== Chlorocebus sabaeus CDC16 (Cell division cycle 16) ==

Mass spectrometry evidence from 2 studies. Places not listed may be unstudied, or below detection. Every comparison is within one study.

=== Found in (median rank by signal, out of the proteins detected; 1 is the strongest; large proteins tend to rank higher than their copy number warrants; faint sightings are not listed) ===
• Vero E6 cells [no. 2700 of 6100 (1 study)]
• Vero E6 cells (Chlorocebus sabaeus with Severe acute respiratory syndrome coronavirus 2) [no. 2800 of 6100 (1 study)]
• COS-7 cells [no. 3500 of 7900 (1 study)]